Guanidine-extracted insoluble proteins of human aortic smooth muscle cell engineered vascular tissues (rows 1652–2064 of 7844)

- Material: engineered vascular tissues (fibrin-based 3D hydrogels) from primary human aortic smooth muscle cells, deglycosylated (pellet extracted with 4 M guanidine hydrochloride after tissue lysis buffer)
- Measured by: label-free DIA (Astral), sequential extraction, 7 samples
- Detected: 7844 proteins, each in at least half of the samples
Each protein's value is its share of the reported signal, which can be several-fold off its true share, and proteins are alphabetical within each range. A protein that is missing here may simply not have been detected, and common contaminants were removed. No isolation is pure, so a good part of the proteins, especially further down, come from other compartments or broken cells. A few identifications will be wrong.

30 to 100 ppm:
symbol	description	known location
AARSD1	Alanyl-tRNA editing protein Aarsd1	cytoplasm
ABCF3	ATP-binding cassette sub-family F member 3	
ACACA	Acetyl-CoA carboxylase 1	cytoplasm and cytosol
ACAD11	Acyl-CoA dehydrogenase family member 11	peroxisome and mitochondrion
ACOT13	Acyl-coenzyme A thioesterase 13	cytoplasm and cytosol
ACP2	Lysosomal acid phosphatase	lysosome
ACTL6A	Actin-like protein 6A	nucleus
ADAM10	Disintegrin and metalloproteinase domain-containing protein 10	cell membrane and Golgi
ADI1	Acireductone dioxygenase	cytoplasm and nucleus
ADNP	Activity-dependent neuroprotector homeobox protein	nucleus and chromosome
ADPGK	ADP-dependent glucokinase	secreted
ADPRS	ADP-ribosylhydrolase ARH3	nucleus and cytoplasm
AGO2	Protein argonaute-2	cytoplasm and p-body
AGO3	Protein argonaute-3	cytoplasm and p-body
AGPS	Alkyldihydroxyacetonephosphate synthase, peroxisomal	peroxisome
AKAP8L	A-kinase anchor protein 8-like	nucleus and pml body
ALG5	Dolichyl-phosphate beta-glucosyltransferase	endoplasmic reticulum
ANKFY1	Rabankyrin-5	cytoplasm and endosome membrane
ANPEP	Aminopeptidase N	cell membrane
APPL1	DCC-interacting protein 13-alpha	early endosome membrane and nucleus
APPL2	DCC-interacting protein 13-beta	early endosome membrane and nucleus
AQR	RNA helicase aquarius	nucleus and nucleoplasm
ARAP1	Arf-GAP with Rho-GAP domain, ANK repeat and PH domain-containing protein 1	cytoplasm and Golgi
ARHGAP17	Rho GTPase-activating protein 17	membrane and cytoplasm
ARHGEF1	Rho guanine nucleotide exchange factor 1	cytoplasm and membrane
ARHGEF2	Rho guanine nucleotide exchange factor 2	cytoplasm and cytoskeleton
ARHGEF6	Rho guanine nucleotide exchange factor 6	cell projection and lamellipodium
ARMC9	LisH domain-containing protein ARMC9	cytoplasm and cytoskeleton
ASAP1	Arf-GAP with SH3 domain, ANK repeat and PH domain-containing protein 1	cytoplasm and membrane
ASCC3	Activating signal cointegrator 1 complex subunit 3	nucleus and cytoplasm
ASNS	Asparagine synthetase [glutamine-hydrolyzing]	
ATAD1	Outer mitochondrial transmembrane helix translocase	mitochondrion and peroxisome
ATP13A3	Polyamine-transporting ATPase 13A3	recycling endosome membrane and early endosome membrane
ATP1B3	Sodium/potassium-transporting ATPase subunit beta-3	apical cell membrane and basolateral cell membrane
ATXN2L	Ataxin-2-like protein	membrane and cytoplasm
B4GALT1	Beta-1,4-galactosyltransferase 1	Golgi and cell membrane
BAZ1B	Tyrosine-protein kinase BAZ1B	nucleus
BICC1	Protein bicaudal C homolog 1	cytoplasm
BMS1	Ribosome biogenesis protein BMS1 homolog	nucleus and nucleolus
BPNT1	3'(2'),5'-bisphosphate nucleotidase 1	
BPNT2	Golgi-resident adenosine 3',5'-bisphosphate 3'-phosphatase	Golgi
BRCC3	Lys-63-specific deubiquitinase BRCC36	nucleus and cytoplasm
BUD31	Protein BUD31 homolog	nucleus
C1QA	Complement C1q subcomponent subunit A	secreted and cell surface
C1QC	Complement C1q subcomponent subunit C	secreted and cell surface
C1R	Complement C1r subcomponent	secreted and cell surface
CACNA2D1	Voltage-dependent calcium channel subunit alpha-2/delta-1	membrane and cell membrane
CASK	Peripheral plasma membrane protein CASK	nucleus and cytoplasm
CBFB	Core-binding factor subunit beta	nucleus
CBX1	Chromobox protein homolog 1	nucleus
CCAR1	Cell division cycle and apoptosis regulator protein 1	cytoplasm and perinuclear region
CCDC22	Coiled-coil domain-containing protein 22	endosome and cytoplasm
CCDC93	Coiled-coil domain-containing protein 93	early endosome
CDK11B	Cyclin-dependent kinase 11B	cytoplasm and nucleus
CEBPB	CCAAT/enhancer-binding protein beta	nucleus and cytoplasm
CHD8	Chromodomain-helicase-DNA-binding protein 8	nucleus
CHID1	Chitinase domain-containing protein 1	secreted and lysosome
CHMP1A	Charged multivesicular body protein 1a	cytoplasm and endosome membrane
CHMP3	Charged multivesicular body protein 3	cytoplasm and cytosol
CLPTM1L	Lipid scramblase CLPTM1L	endoplasmic reticulum
CLPX	ATP-dependent clpX-like chaperone, mitochondrial	mitochondrion
CNTNAP1	Contactin-associated protein 1	membrane and cell junction
COPZ1	Coatomer subunit zeta-1	cytoplasm and Golgi
CPSF1	Cleavage and polyadenylation specificity factor subunit 1	nucleus and nucleoplasm
CPSF2	Cleavage and polyadenylation specificity factor subunit 2	nucleus
CPSF3	Cleavage and polyadenylation specificity factor subunit 3	nucleus
CPSF4	Cleavage and polyadenylation specificity factor subunit 4	nucleus
CPXM2	Inactive carboxypeptidase-like protein X2	secreted
CSK	Tyrosine-protein kinase CSK	cytoplasm and cell membrane
CTNNBL1	Beta-catenin-like protein 1	nucleus and cytoplasm
CTNND1	Catenin delta-1	cell junction and adherens junction
CUL5	Cullin-5	nucleus
CYBRD1	Plasma membrane ascorbate-dependent reductase CYBRD1	cell membrane and apical cell membrane
CYP51A1	Lanosterol 14-alpha demethylase	endoplasmic reticulum and microsome membrane
CZIB	CXXC motif containing zinc binding protein	
DAGLB	Diacylglycerol lipase-beta	cell membrane
DCLK1	Serine/threonine-protein kinase DCLK1	
DDR2	Discoidin domain-containing receptor 2	cell membrane
DDX39A	ATP-dependent RNA helicase DDX39A	nucleus and cytoplasm
DDX42	ATP-dependent RNA helicase DDX42	cytoplasm and nucleus
DDX47	Probable ATP-dependent RNA helicase DDX47	nucleus and nucleolus
DERL1	Derlin-1	endoplasmic reticulum
DGKA	Diacylglycerol kinase alpha	cytoplasm and cytosol
DHRS1	Dehydrogenase/reductase SDR family member 1	endoplasmic reticulum
DIAPH1	Protein diaphanous homolog 1	cell membrane and cell projection
DNAJC11	DnaJ homolog subfamily C member 11	mitochondrion
DNTTIP2	Deoxynucleotidyltransferase terminal-interacting protein 2	nucleus and nucleolus
DOCK11	Dedicator of cytokinesis protein 11	
DOCK5	Dedicator of cytokinesis protein 5	cytoplasm and cell membrane
DPP9	Dipeptidyl peptidase 9	cytoplasm and cytosol
DYNC1LI1	Cytoplasmic dynein 1 light intermediate chain 1	cytoplasm and chromosome
EDC4	Enhancer of mRNA-decapping protein 4	cytoplasm and p-body
EDEM3	ER degradation-enhancing alpha-mannosidase-like protein 3	endoplasmic reticulum
EFL1	Elongation factor-like GTPase 1	
EGFR	Epidermal growth factor receptor	cell membrane and endoplasmic reticulum
EIF2B3	Translation initiation factor eIF2B subunit gamma	cytoplasm and cytosol
EIF2B4	Translation initiation factor eIF2B subunit delta	cytoplasm and cytosol
EIF3M	Eukaryotic translation initiation factor 3 subunit M	cytoplasm
EIPR1	EARP and GARP complex-interacting protein 1	Golgi
EMC1	ER membrane protein complex subunit 1	endoplasmic reticulum
EMC7	Endoplasmic reticulum membrane protein complex subunit 7	endoplasmic reticulum
EMC8	ER membrane protein complex subunit 8	endoplasmic reticulum
EML4	Echinoderm microtubule-associated protein-like 4	cytoplasm and cytoskeleton
ENDOD1	Endonuclease domain-containing 1 protein	secreted
ENG	Endoglin	cell membrane
ENOPH1	Enolase-phosphatase E1	cytoplasm and nucleus
EPB41L3	Band 4.1-like protein 3	cytoplasm and cytoskeleton
EPS15L1	Epidermal growth factor receptor substrate 15-like 1	cell membrane and nucleus
EPS8	Epidermal growth factor receptor kinase substrate 8	cytoplasm and cell cortex
ERBIN	Erbin	cell junction and hemidesmosome
ERC1	ELKS/Rab6-interacting/CAST family member 1	cytoplasm and cytoskeleton
ERGIC2	Endoplasmic reticulum-Golgi intermediate compartment protein 2	endoplasmic reticulum and Golgi
ERH	Enhancer of rudimentary homolog	nucleus
ERLEC1	Endoplasmic reticulum lectin 1	endoplasmic reticulum
EWSR1	RNA-binding protein EWS	nucleus and cytoplasm
EXOC1	Exocyst complex component 1	midbody and midbody ring
EXOC3	Exocyst complex component 3	cytoplasm and perinuclear region
EXOC8	Exocyst complex component 8	cytoplasm and perinuclear region
EXOSC10	Exosome complex component 10	cytoplasm and nucleus
F13B	Coagulation factor XIII B chain	secreted
FBLN5	Fibulin-5	secreted and extracellular space
FECH	Ferrochelatase, mitochondrial	mitochondrion
FHL3	Four and a half LIM domains protein 3	nucleus and cytoplasm
FMR1	Fragile X messenger ribonucleoprotein 1	cytoplasm and cytoplasmic ribonucleoprotein granule
FN3KRP	Ketosamine-3-kinase	
FNDC3A	Fibronectin type-III domain-containing protein 3A	Golgi
FNTA	Protein farnesyltransferase/geranylgeranyltransferase type-1 subunit alpha	
FOXRED1	FAD-dependent oxidoreductase domain-containing protein 1	mitochondrion
FUBP1	Far upstream element-binding protein 1	nucleus
FYTTD1	UAP56-interacting factor	nucleus and nucleoplasm
GALE	UDP-glucose 4-epimerase	
GALM	Galactose mutarotase	cytoplasm
GATAD2A	Transcriptional repressor p66-alpha	nucleus and chromosome
GATAD2B	Transcriptional repressor p66-beta	nucleus and chromosome
GATD1	Glutamine amidotransferase-like class 1 domain-containing protein 1	secreted and early endosome
GCLM	Glutamate--cysteine ligase regulatory subunit	
GFPT2	Glutamine--fructose-6-phosphate aminotransferase [isomerizing] 2	
GIT2	ARF GTPase-activating protein GIT2	
GJA1	Gap junction alpha-1 protein	cell membrane and cell junction
GLOD4	Glyoxalase domain-containing protein 4	mitochondrion
GMDS	GDP-mannose 4,6 dehydratase	
GNS	N-acetylglucosamine-6-sulfatase	lysosome
GOLGA3	Golgin subfamily A member 3	cytoplasm and Golgi
GOLGA4	Golgin subfamily A member 4	cytoplasm and Golgi
GSDME	Gasdermin-E	cell membrane and cytoplasm
GSTM3	Glutathione S-transferase Mu 3	cytoplasm
GTF2I	General transcription factor II-I	cytoplasm and nucleus
GTF3C5	General transcription factor 3C polypeptide 5	nucleus
HBS1L	HBS1-like protein	cytoplasm
HECTD1	E3 ubiquitin-protein ligase HECTD1	
HGS	Hepatocyte growth factor-regulated tyrosine kinase substrate	cytoplasm and early endosome membrane
HMGB3	High mobility group protein B3	nucleus and chromosome
HS1BP3	HCLS1-binding protein 3	
HSDL2	Hydroxysteroid dehydrogenase-like protein 2	peroxisome and mitochondrion
HTATIP2	Protein HTATIP2	cytoplasm
IDE	Insulin-degrading enzyme	cytoplasm and cytosol
IFI35	Interferon-induced 35 kDa protein	cytoplasm and nucleus
IGF2R	Cation-independent mannose-6-phosphate receptor	Golgi and endosome membrane
ILVBL	2-hydroxyacyl-CoA lyase 2	endoplasmic reticulum
IPO4	Importin-4	cytoplasm and nucleus
IPO5	Importin-5	cytoplasm and nucleus
IPO7	Importin-7	cytoplasm and nucleus
ITM2B	Integral membrane protein 2B	Golgi and cell membrane
KPNA4	Importin subunit alpha-3	cytoplasm and nucleus
KRR1	KRR1 small subunit processome component homolog	nucleus and nucleolus
KRT8	Keratin, type II cytoskeletal 8	cytoplasm and nucleus
KYNU	Kynureninase	cytoplasm and cytosol
LAMTOR1	Ragulator complex protein LAMTOR1	lysosome and late endosome membrane
LAS1L	Ribosomal biogenesis protein LAS1L	nucleus and nucleolus
LBP	Lipopolysaccharide-binding protein	secreted and cytoplasmic granule membrane
LETM1	Mitochondrial proton/calcium exchanger protein	mitochondrion
LIPA	Lysosomal acid lipase/cholesteryl ester hydrolase	lysosome
LMAN2L	VIP36-like protein	endoplasmic reticulum and Golgi
LMCD1	LIM and cysteine-rich domains protein 1	cytoplasm and nucleus
LOX	Protein-lysine 6-oxidase	secreted and extracellular space
LPA	Apolipoprotein(a)	
LPXN	Leupaxin	cytoplasm and cell junction
LSM4	U6 snRNA-associated Sm-like protein LSm4	nucleus
MACF1	Microtubule-actin cross-linking factor 1, isoforms 1/2/3/4/5	cytoplasm and cytoskeleton
MAD1L1	Mitotic spindle assembly checkpoint protein MAD1	nucleus and chromosome
MAGED2	Melanoma-associated antigen D2	
MAP2K3	Dual specificity mitogen-activated protein kinase kinase 3	
MAP4	Microtubule-associated protein 4	cytoplasm and cytoskeleton
MAPK14	Mitogen-activated protein kinase 14	cytoplasm and nucleus
MAPRE1	Microtubule-associated protein RP/EB family member 1	cytoplasm and cytoskeleton
MARCKS	Myristoylated alanine-rich C-kinase substrate	cell membrane and cytoplasm
MBD2	Methyl-CpG-binding domain protein 2	nucleus and chromosome
MEMO1	Protein MEMO1	
MEPCE	7SK snRNA methylphosphate capping enzyme	nucleus
METAP2	Methionine aminopeptidase 2	cytoplasm
METTL26	Methyltransferase-like 26	
MFSD10	Major facilitator superfamily domain-containing protein 10	nucleus and cell membrane
MICAL1	[F-actin]-monooxygenase MICAL1	cytoplasm and cytoskeleton
MICOS13	MICOS complex subunit MIC13	mitochondrion
MOB4	MOB-like protein phocein	cytoplasm and perinuclear region
MOV10	Helicase MOV-10	cytoplasm and p-body
MOXD1	DBH-like monooxygenase protein 1	endoplasmic reticulum
MRPL14	Large ribosomal subunit protein uL14m	mitochondrion
MRPL16	Large ribosomal subunit protein uL16m	mitochondrion
MRPL21	Large ribosomal subunit protein bL21m	mitochondrion
MRPL3	Large ribosomal subunit protein uL3m	mitochondrion
MRPL39	Large ribosomal subunit protein mL39	mitochondrion
MRPL4	Large ribosomal subunit protein uL4m	mitochondrion
MRPL41	Large ribosomal subunit protein mL41	mitochondrion
MRPL47	Large ribosomal subunit protein uL29m	mitochondrion
MRPL55	Large ribosomal subunit protein mL55	mitochondrion
MRPL9	Large ribosomal subunit protein bL9m	mitochondrion
MRPS16	Small ribosomal subunit protein bS16m	mitochondrion
MRPS18B	Small ribosomal subunit protein mS40	mitochondrion
MRPS2	Small ribosomal subunit protein uS2m	mitochondrion
MRPS27	Small ribosomal subunit protein mS27	cytoplasm and mitochondrion
MRPS5	Small ribosomal subunit protein uS5m	mitochondrion
MTDH	Protein LYRIC	endoplasmic reticulum and nucleus
MTO1	5-taurinomethyluridine-[tRNA] synthase subunit MTO1, mitochondrial	mitochondrion
MYO1E	Unconventional myosin-Ie	cytoplasm and cytoskeleton
NADK2	NAD kinase 2, mitochondrial	mitochondrion
NAE1	NEDD8-activating enzyme E1 regulatory subunit	cell membrane
NAPA	Alpha-soluble NSF attachment protein	cell membrane
NAT10	RNA cytidine acetyltransferase	nucleus and nucleolus
NCK1	SH2/SH3 adapter protein NCK1	cytoplasm and endoplasmic reticulum
NCKAP1	Nck-associated protein 1	cell membrane and cell projection
NCOA5	Nuclear receptor coactivator 5	nucleus
NCSTN	Nicastrin	membrane and cytoplasmic vesicle membrane
NDUFA12	NADH dehydrogenase [ubiquinone] 1 alpha subcomplex subunit 12	mitochondrion
NDUFA5	NADH dehydrogenase [ubiquinone] 1 alpha subcomplex subunit 5	mitochondrion
NDUFAF3	NADH dehydrogenase [ubiquinone] 1 alpha subcomplex assembly factor 3	nucleus and mitochondrion
NDUFS8	NADH dehydrogenase [ubiquinone] iron-sulfur protein 8, mitochondrial	mitochondrion
NEK9	Serine/threonine-protein kinase Nek9	cytoplasm and nucleus
NFS1	Cysteine desulfurase	mitochondrion and cytoplasm
NIT1	Deaminated glutathione amidase	mitochondrion and cytoplasm
NLN	Neurolysin, mitochondrial	mitochondrion and cytoplasm
NME1	Nucleoside diphosphate kinase A	cytoplasm and nucleus
NOC2L	Nucleolar complex protein 2 homolog	nucleus and nucleoplasm
NOC3L	Nucleolar complex protein 3 homolog	nucleus and nucleolus
NOL6	Nucleolar protein 6	nucleus and nucleolus
NOL9	Polynucleotide 5'-hydroxyl-kinase NOL9	nucleus and nucleolus
NOP10	H/ACA ribonucleoprotein complex subunit 3	nucleus and nucleolus
NUDT4	Diphosphoinositol polyphosphate phosphohydrolase 2	cytoplasm
NUP133	Nuclear pore complex protein Nup133	nucleus and nuclear pore complex
NUP155	Nuclear pore complex protein Nup155	nucleus and nuclear pore complex
NUP37	Nucleoporin Nup37	chromosome and centromere
NUP88	Nuclear pore complex protein Nup88	nucleus and nuclear pore complex
OGA	Protein O-GlcNAcase	nucleus and cytoplasm
OLFML3	Olfactomedin-like protein 3	secreted
OSBP	Oxysterol-binding protein 1	cytoplasm and cytosol
OSBPL8	Oxysterol-binding protein-related protein 8	endoplasmic reticulum and nucleus
PAMR1	Inactive serine protease PAMR1	secreted
PBRM1	Protein polybromo-1	nucleus
PDE12	2',5'-phosphodiesterase 12	mitochondrion
PDGFRB	Platelet-derived growth factor receptor beta	cell membrane and cytoplasmic vesicle
PDPR	Pyruvate dehydrogenase phosphatase regulatory subunit, mitochondrial	mitochondrion
PDXDC1	Pyridoxal-dependent decarboxylase domain-containing protein 1	
PFAS	Phosphoribosylformylglycinamidine synthase	cytoplasm
PGM5	Phosphoglucomutase-like protein 5	cell junction and adherens junction
PGP	Glycerol-3-phosphate phosphatase	
PGRMC2	Membrane-associated progesterone receptor component 2	membrane and nucleus
PIP4K2A	Phosphatidylinositol 5-phosphate 4-kinase type-2 alpha	cell membrane and nucleus
PIP4K2C	Phosphatidylinositol 5-phosphate 4-kinase type-2 gamma	endoplasmic reticulum and cytoplasm
PIR	Pirin	nucleus and cytoplasm
PITPNB	Phosphatidylinositol transfer protein beta isoform	Golgi and endoplasmic reticulum
PLAA	Phospholipase A-2-activating protein	nucleus and cytoplasm
PLEKHA5	Pleckstrin homology domain-containing family A member 5	cytoplasm
PLXNB2	Plexin-B2	cell membrane
PMM2	Phosphomannomutase 2	cytoplasm
PMVK	Phosphomevalonate kinase	cytoplasm and cytosol
PNN	Pinin	nucleus and cell junction
PNPLA6	Patatin-like phospholipase domain-containing protein 6	endoplasmic reticulum
POGLUT1	Protein O-glucosyltransferase 1	endoplasmic reticulum
POLDIP3	Polymerase delta-interacting protein 3	nucleus and cytoplasm
POLR1D	DNA-directed RNA polymerases I and III subunit RPAC2	nucleus and nucleolus
POLR2I	DNA-directed RNA polymerase II subunit RPB9	nucleus and nucleolus
PPAN	Suppressor of SWI4 1 homolog	nucleus and nucleolus
PPFIA1	Liprin-alpha-1	cytoplasm and cell cortex
PPM1F	Protein phosphatase 1F	
PPME1	Protein phosphatase methylesterase 1	
PPP1R12A	Protein phosphatase 1 regulatory subunit 12A	cytoplasm and cytoskeleton
PPP6C	Serine/threonine-protein phosphatase 6 catalytic subunit	mitochondrion and cytoplasm
PRG4	Proteoglycan 4	secreted
PRKG1	cGMP-dependent protein kinase 1	cytoplasm
PRP4K	Serine/threonine-protein kinase PRP4 homolog	nucleus and chromosome
PRPF38A	Pre-mRNA-splicing factor 38A	nucleus
PRPF4	U4/U6 small nuclear ribonucleoprotein Prp4	nucleus
PSAT1	Phosphoserine aminotransferase	
PSMD10	26S proteasome non-ATPase regulatory subunit 10	cytoplasm and nucleus
PTBP3	Polypyrimidine tract-binding protein 3	
PTGES2	Prostaglandin E synthase 2	Golgi and cytoplasm
PTPN1	Tyrosine-protein phosphatase non-receptor type 1	endoplasmic reticulum
PTRH2	Peptidyl-tRNA hydrolase 2, mitochondrial	mitochondrion
PUM3	Pumilio homolog 3	nucleus and nucleolus
PURA	Transcriptional activator protein Pur-alpha	nucleus
PURB	Transcriptional regulator protein Pur-beta	nucleus
PWP1	Periodic tryptophan protein 1 homolog	nucleus and nucleolus
PWP2	Periodic tryptophan protein 2 homolog	nucleus and nucleolus
PXN	Paxillin	cytoplasm and cytoskeleton
QSOX1	Sulfhydryl oxidase 1	Golgi and secreted
RAB27A	Ras-related protein Rab-27A	membrane and melanosome
RAB35	Ras-related protein Rab-35	cell membrane and membrane
RAB3B	Ras-related protein Rab-3B	cell membrane and Golgi
RABGGTA	Geranylgeranyl transferase type-2 subunit alpha	
RABIF	Guanine nucleotide exchange factor MSS4	
RANGAP1	Ran GTPase-activating protein 1	cytoplasm and nucleus
RBM17	Splicing factor 45	nucleus
RBM34	RNA-binding protein 34	nucleus and nucleolus
RBM8A	RNA-binding protein 8A	nucleus and cytoplasm
RBMXL1	RNA binding motif protein, X-linked-like-1	nucleus
RBPMS	RNA-binding protein with multiple splicing	nucleus and cytoplasm
RDH14	Retinol dehydrogenase 14	
RELA	Transcription factor p65	nucleus and cytoplasm
RHEB	GTP-binding protein Rheb	endomembrane system and lysosome
RHOT1	Mitochondrial Rho GTPase 1	mitochondrion
RNF213	E3 ubiquitin-protein ligase RNF213	cytoplasm and cytosol
RNMT	mRNA cap guanine-N(7) methyltransferase	nucleus
RO60	RNA-binding protein RO60	cytoplasm
RPA2	Replication protein A 32 kDa subunit	nucleus and pml body
RPL7L1	Ribosomal protein uL30-like	
RPS4Y1	Small ribosomal subunit protein eS4, Y isoform 1	
RPS6KA3	Ribosomal protein S6 kinase alpha-3	nucleus and cytoplasm
RSL24D1	Probable ribosome biogenesis protein RLP24	nucleus and nucleolus
SAE1	SUMO-activating enzyme subunit 1	nucleus
SART1	U4/U6.U5 tri-snRNP-associated protein 1	nucleus
SART3	Spliceosome associated factor 3, U4/U6 recycling protein	nucleus and nucleoplasm
SCO1	Protein SCO1 homolog, mitochondrial	mitochondrion
SEC14L2	SEC14-like protein 2	cytoplasm and nucleus
SEC24A	Protein transport protein Sec24A	cytoplasmic vesicle and copii-coated vesicle membrane
SEC24B	Protein transport protein Sec24B	cytoplasmic vesicle and copii-coated vesicle membrane
SEC63	Translocation protein SEC63 homolog	endoplasmic reticulum
SEL1L	Protein sel-1 homolog 1	endoplasmic reticulum
SELENBP1	Methanethiol oxidase	nucleus and cytoplasm
SEPHS1	Selenide, water dikinase 1	cell membrane and nucleus
SEPTIN8	Septin-8	cytoplasm and cytoskeleton
SF3A1	Splicing factor 3A subunit 1	nucleus
SF3B6	Splicing factor 3B subunit 6	nucleus
SH3GL1	Endophilin-A2	cytoplasm and early endosome membrane
SLC14A1	Urea transporter 1	cell membrane and basolateral cell membrane
SLC25A20	Mitochondrial carnitine/acylcarnitine carrier protein	mitochondrion
SLC25A22	Mitochondrial glutamate carrier 1	mitochondrion
SLC25A24	Mitochondrial adenyl nucleotide antiporter SLC25A24	mitochondrion
SLC30A1	Proton-coupled zinc antiporter SLC30A1	cell membrane and basolateral cell membrane
SLFN5	Schlafen family member 5	
SLIRP	SRA stem-loop-interacting RNA-binding protein, mitochondrial	mitochondrion and nucleus
SMARCD2	SWI/SNF-related matrix-associated actin-dependent regulator of chromatin subfamily D member 2	nucleus
SMARCE1	SWI/SNF-related matrix-associated actin-dependent regulator of chromatin subfamily E member 1	nucleus
SNRNP27	U4/U6.U5 small nuclear ribonucleoprotein 27 kDa protein	nucleus
SNTB1	Beta-1-syntrophin	cell membrane and sarcolemma
SNX4	Sorting nexin-4	early endosome membrane
SNX8	Sorting nexin-8	early endosome membrane
SPATS2L	SPATS2-like protein	cytoplasm and nucleus
SPG21	Maspardin	cytoplasm
SPPL2A	Signal peptide peptidase-like 2A	late endosome membrane and lysosome
SPRYD4	SPRY domain-containing protein 4	
SRI	Sorcin	cytoplasm and sarcoplasmic reticulum membrane
SRP14	Signal recognition particle 14 kDa protein	cytoplasm
SSR1	Translocon-associated protein subunit alpha	endoplasmic reticulum
STAT6	Signal transducer and activator of transcription 6	cytoplasm and nucleus
SULF1	Extracellular sulfatase Sulf-1	endoplasmic reticulum and Golgi
SUMF1	Formylglycine-generating enzyme	endoplasmic reticulum
SUMO2	Small ubiquitin-related modifier 2	nucleus and pml body
SYNJ2	Synaptojanin-2	cytoplasm and cell membrane
SYNM	Synemin	cytoplasm and cytoskeleton
TAOK1	Serine/threonine-protein kinase TAO1	cytoplasm
TAP2	Antigen peptide transporter 2	endoplasmic reticulum
TBC1D15	TBC1 domain family member 15	cytoplasm
TCERG1	Transcription elongation regulator 1	nucleus
THOC1	THO complex subunit 1	nucleus and nucleoplasm
THOC6	THO complex subunit 6	nucleus
THOP1	Thimet oligopeptidase	cytoplasm
THYN1	Thymocyte nuclear protein 1	nucleus
TIMP3	Metalloproteinase inhibitor 3	secreted and extracellular space
TLN2	Talin-2	cytoplasm and cell junction
TM9SF1	Transmembrane 9 superfamily member 1	lysosome and cytoplasmic vesicle
TMED1	Transmembrane emp24 domain-containing protein 1	cell membrane and endoplasmic reticulum
TMED9	Transmembrane emp24 domain-containing protein 9	endoplasmic reticulum and Golgi
TMEM167A	Protein kish-A	Golgi
TNPO1	Transportin-1	cytoplasm and nucleus
TNS3	Tensin-3	cell junction and focal adhesion
TOMM22	Mitochondrial import receptor subunit TOM22 homolog	mitochondrion
TOR1A	Torsin-1A	endoplasmic reticulum and nucleus
TPP1	Tripeptidyl-peptidase 1	lysosome and melanosome
TPP2	Tripeptidyl-peptidase 2	cytoplasm and nucleus
TRAPPC1	Trafficking protein particle complex subunit 1	Golgi and endoplasmic reticulum
TRIM22	E3 ubiquitin-protein ligase TRIM22	cytoplasm and nucleus
TRIP4	Activating signal cointegrator 1	nucleus and cytoplasm
TRMT11	tRNA (guanine(10)-N(2))-methyltransferase TRMT11	cytoplasm
TRMT112	Multifunctional methyltransferase subunit TRM112-like protein	nucleus and nucleoplasm
TRNT1	CCA tRNA nucleotidyltransferase 1, mitochondrial	mitochondrion and cytoplasm
TSFM	Elongation factor Ts, mitochondrial	mitochondrion
TTC3	E3 ubiquitin-protein ligase TTC3	nucleus and cytoplasm
TXNDC9	Thioredoxin domain-containing protein 9	cytoplasm and nucleus
UBA3	NEDD8-activating enzyme E1 catalytic subunit	
UBE2L6	Ubiquitin/ISG15-conjugating enzyme E2 L6	
UBFD1	Ubiquitin domain-containing protein UBFD1	
UBL5	Ubiquitin-like protein 5	cytoplasm and nucleus
UFD1	Ubiquitin recognition factor in ER-associated degradation protein 1	nucleus and cytoplasm
UFM1	Ubiquitin-fold modifier 1	nucleus and cytoplasm
UMPS	Uridine 5'-monophosphate synthase	
USP10	Ubiquitin carboxyl-terminal hydrolase 10	cytoplasm and nucleus
USP39	Ubiquitin carboxyl-terminal hydrolase 39	nucleus
UTP4	U3 small nucleolar RNA-associated protein 4 homolog	nucleus and nucleolus
UTRN	Utrophin	postsynaptic cell membrane and cytoplasm
VAC14	Protein VAC14 homolog	endosome membrane and microsome membrane
VCL	Vinculin	cell membrane and cell junction
VPS35L	VPS35 endosomal protein-sorting factor-like	membrane and endosome
VPS4A	Vacuolar protein sorting-associated protein 4A	late endosome membrane and midbody
WASHC4	WASH complex subunit 4	early endosome
WASHC5	WASH complex subunit 5	cytoplasm and cytosol
WDR11	WD repeat-containing protein 11	cytoplasm and cytoskeleton
WDR36	WD repeat-containing protein 36	nucleus and nucleolus
WDR44	WD repeat-containing protein 44	cytoplasm and cytosol
XPC	DNA repair protein complementing XP-C cells	nucleus and chromosome
XPOT	Exportin-T	nucleus and cytoplasm
YTHDC1	YTH domain-containing protein 1	nucleus
ZC3HAV1	Zinc finger CCCH-type antiviral protein 1	cytoplasm and nucleus
ZMPSTE24	CAAX prenyl protease 1 homolog	endoplasmic reticulum and nucleus